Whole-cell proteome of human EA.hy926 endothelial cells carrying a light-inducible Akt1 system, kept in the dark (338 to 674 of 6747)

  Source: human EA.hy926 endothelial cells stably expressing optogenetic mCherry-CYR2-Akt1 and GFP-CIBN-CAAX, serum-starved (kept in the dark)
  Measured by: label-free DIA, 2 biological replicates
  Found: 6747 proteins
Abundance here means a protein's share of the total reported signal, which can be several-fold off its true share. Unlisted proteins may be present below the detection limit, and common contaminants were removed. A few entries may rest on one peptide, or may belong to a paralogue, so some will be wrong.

PBK: 500 ppm; PSMC3: 500 ppm; PSMC4: 500 ppm; XRCC5: 490 ppm; RCN1: 490 ppm; RPL10: 490 ppm; RPL17: 490 ppm; RPL27: 490 ppm; RPL7A: 490 ppm; RBMX: 490 ppm; KPNB1: 490 ppm.
TRAP1: 490 ppm; AARS1: 490 ppm; BUB3: 490 ppm; SUB1: 480 ppm; TYMS: 480 ppm; CANX: 480 ppm; RPS27L: 480 ppm; HNRNPUL2: 480 ppm; RPS11: 480 ppm; BLVRB: 480 ppm; RAB7A: 480 ppm.
EHD4: 480 ppm; CDC37: 480 ppm; HMGB1: 480 ppm; CORO1C: 480 ppm; HADHB: 480 ppm; SNRPB: 480 ppm; PFN2: 480 ppm; MAP4: 480 ppm; RPL38: 470 ppm; TPM1: 470 ppm; MACROH2A1: 470 ppm.
EIF4H: 470 ppm; FABP5: 470 ppm; NNMT: 470 ppm; THBS1: 470 ppm; MAPK1: 460 ppm; RPL13A: 460 ppm; ERP29: 460 ppm; FUBP1: 460 ppm; SF3B1: 460 ppm; YTHDC1: 450 ppm; DDOST: 450 ppm.
SERBP1: 450 ppm; ADSS2: 450 ppm; RPS9: 450 ppm; RPL19: 450 ppm; RPS17: 450 ppm; EIF4G1: 450 ppm; COPA: 450 ppm; TARS1: 450 ppm; PHB2: 440 ppm; SNRPGP15/SNRPG: 440 ppm; CRIP2: 440 ppm.
PSMD10: 440 ppm; XRN2: 440 ppm; MYL12B/MYL12A: 440 ppm; ACLY: 440 ppm; FAU: 430 ppm; API5: 430 ppm; SRSF7: 430 ppm; PFKP: 430 ppm; RPL32: 430 ppm; PSMB1: 430 ppm; YWHAH: 430 ppm.
COX5A: 430 ppm; RPL18A: 430 ppm; COX5B: 420 ppm; EWSR1: 420 ppm; PSMC6: 420 ppm; GNS: 420 ppm; TXNDC5: 420 ppm; IPO7: 420 ppm; NF1: 420 ppm; NPC2: 420 ppm; SRSF11: 420 ppm.
PDHA1: 420 ppm; TOP1: 420 ppm; ERO1A: 420 ppm; PPP1CA: 420 ppm; ERH: 420 ppm; MT-CO2: 420 ppm; STOM: 410 ppm; DDB1: 410 ppm; SNRPD2: 410 ppm; ST13: 410 ppm; ZNF593: 410 ppm.
GART: 410 ppm; RUVBL1: 410 ppm; PSMC2: 410 ppm; PRKDC: 410 ppm; ECHS1: 400 ppm; RPL35A: 400 ppm; RPS23: 400 ppm; HNRNPR: 400 ppm; CAPZA1: 400 ppm; PUF60: 400 ppm; LSM3: 400 ppm.
EIF3A: 400 ppm; FDXR: 400 ppm; MCM5: 400 ppm; PDCD6IP: 400 ppm; EPRS1: 400 ppm; SDCBP: 390 ppm; PSMF1: 390 ppm; CTSZ: 390 ppm; CFL2: 390 ppm; NME2P1: 390 ppm; PSMD1: 390 ppm.
PRPF19: 390 ppm; RPL21: 390 ppm; ETF1: 390 ppm; RBBP4: 390 ppm; RPL28: 380 ppm; SEC13: 380 ppm; EFHD2: 380 ppm; SRP9: 380 ppm; ICAM2: 380 ppm; ZYX: 380 ppm; MCM6: 380 ppm.
UBE2L3: 380 ppm; RANBP1: 380 ppm; PSMA1: 380 ppm; NUDC: 380 ppm; PAFAH1B2: 380 ppm; VPS35: 380 ppm; PPP2CB: 380 ppm; HDGFL2: 370 ppm; EIF4A3: 370 ppm; NANS: 370 ppm; RBM39: 370 ppm.
PSMC1: 370 ppm; PPA1: 370 ppm; FKBP10: 370 ppm; SRI: 370 ppm; RAB2A: 370 ppm; DCTN2: 370 ppm; ANXA4: 370 ppm; NAP1L4: 370 ppm; LRPPRC: 370 ppm; ATP5MG: 360 ppm; IARS1: 360 ppm.
U2AF2: 360 ppm; EEF1B2: 360 ppm; CLTA: 360 ppm; SUMO3: 360 ppm; SSBP1: 360 ppm; EIF2S2: 360 ppm; GSN: 360 ppm; AKR1A1: 360 ppm; AP2B1: 360 ppm; PLD3: 360 ppm; ARHGDIB: 360 ppm.
SNRNP70: 360 ppm; YWHAQ: 360 ppm; ANP32B: 360 ppm; ATP6V1A: 360 ppm; ABRACL: 360 ppm; OLA1: 360 ppm; AHNAK2: 360 ppm; SNX3: 360 ppm; RBM3: 360 ppm; TFRC: 360 ppm; DNM1L: 360 ppm.
UGDH: 360 ppm; GDF15: 360 ppm; PGLS: 360 ppm; TRIM25: 350 ppm; STAU1: 350 ppm; HDLBP: 350 ppm; CAP1: 350 ppm; RAB1B: 350 ppm; SSB: 350 ppm; CAD: 350 ppm; RPS26: 350 ppm.
SPTAN1: 350 ppm; CLPTM1: 350 ppm; GLB1: 350 ppm; DDX1: 350 ppm; RPL15: 350 ppm; CAVIN3: 350 ppm; NPEPPS: 350 ppm; PSMC5: 350 ppm; NAMPT: 350 ppm; TAX1BP3: 340 ppm; LRRC59: 340 ppm.
SH3BGRL: 340 ppm; RBM14: 340 ppm; HM13: 340 ppm; RPN1: 340 ppm; HSPH1: 340 ppm; NUDT21: 340 ppm; MYG1: 340 ppm; HNRNPAB: 340 ppm; TFG: 340 ppm; RAB11B: 340 ppm; PAFAH1B3: 340 ppm.
MARCKS: 340 ppm; CYCS: 340 ppm; H2AZ1/H2AZ2: 340 ppm; MAT2B: 340 ppm; ACTG1: 340 ppm; DDX46: 340 ppm; DHFR: 340 ppm; NARS1: 340 ppm; EIF3G: 340 ppm; USP5: 340 ppm; JPT1: 340 ppm.
ANXA7: 340 ppm; SUPT16H: 330 ppm; RPL5: 330 ppm; DYNC1H1: 330 ppm; PHGDH: 330 ppm; SEC63: 330 ppm; SARNP: 330 ppm; DARS1: 330 ppm; ETHE1: 330 ppm; MAT2A: 330 ppm; MYDGF: 330 ppm.
FKBP3: 330 ppm; S100A13: 330 ppm; BAX: 330 ppm; RANGAP1: 330 ppm; PYGB: 330 ppm; CCN1: 330 ppm; EHD2: 320 ppm; SRM: 320 ppm; ACOT1: 320 ppm; HMGB2: 320 ppm; SULT1A3/SULT1A4: 320 ppm.
CDK1: 320 ppm; SF3A1: 320 ppm; RAB5A: 320 ppm; IKBIP: 320 ppm; PTPA: 320 ppm; HARS1: 320 ppm; APMAP: 320 ppm; PAPSS2: 320 ppm; EIF1: 320 ppm; HK1: 320 ppm; RPLP1: 320 ppm.
DDT: 320 ppm; PPP2R1A: 320 ppm; UAP1: 320 ppm; PGRMC2: 320 ppm; PSMD11: 310 ppm; MAPRE1: 310 ppm; EIF3H: 310 ppm; PLOD2: 310 ppm; ATP1B3: 310 ppm; PEPD: 310 ppm; ATP5PO: 310 ppm.
ARPC5: 310 ppm; DBI: 310 ppm; THRAP3: 310 ppm; BCAT1: 310 ppm; TMEM109: 310 ppm; CTNNA1: 310 ppm; ESD: 310 ppm; HNRNPF: 310 ppm; CAND1: 310 ppm; NASP: 310 ppm; LAMP2: 310 ppm.
CPNE1: 300 ppm; DUT: 300 ppm; ACTR2: 300 ppm; ITGA5: 300 ppm; RAD23B: 300 ppm; MTHFD1L: 300 ppm; PSMD6: 300 ppm; CD44: 300 ppm; PABPC4: 300 ppm; ZNF207: 300 ppm; DTD1: 300 ppm.
UBE2D3: 300 ppm; CRIP1: 300 ppm; PAFAH1B1: 300 ppm; PSMB7: 300 ppm; ALCAM: 300 ppm; RTRAF: 300 ppm; ALYREF: 300 ppm; GET3: 300 ppm; COPG1: 300 ppm; PARP1: 300 ppm; SKP1: 300 ppm.
PABPN1: 290 ppm; SNCG: 290 ppm; CAPZB: 290 ppm; ACSL4: 290 ppm; PTBP3: 290 ppm; UBE2I: 290 ppm; TBCA: 290 ppm; COPB1: 290 ppm; CBR1: 290 ppm; ZNF185: 290 ppm; HNRNPL: 290 ppm.
LAMP1: 290 ppm; MCM2: 290 ppm; PSMA5: 290 ppm; LARS1: 290 ppm; SFXN3: 290 ppm; GSS: 290 ppm; GBE1: 290 ppm; SERPINB6: 290 ppm; CBX5: 290 ppm; ETFA: 290 ppm; CTBP1: 290 ppm.
TIMM13: 290 ppm; SPTBN1: 290 ppm; ACOT7: 280 ppm; ARL3: 280 ppm; LAMB1: 280 ppm; DRG1: 280 ppm; GNAI2: 280 ppm; HYOU1: 280 ppm; GLOD4: 280 ppm; POTEJ: 280 ppm; DNAJA2: 280 ppm.
UBE2K: 280 ppm; CDV3: 280 ppm; SEPTIN9: 280 ppm; SNRPA1: 280 ppm; UQCRFS1: 280 ppm; UQCRC1: 280 ppm; AIMP1: 280 ppm; CNDP2: 280 ppm; RSU1: 280 ppm; ACAT1: 280 ppm; RARS1: 280 ppm.
GMPS: 280 ppm; ATP5F1D: 280 ppm; KIF21A: 280 ppm; IDH2: 280 ppm; HSPA6: 280 ppm; PRMT1: 280 ppm; CBR3: 280 ppm.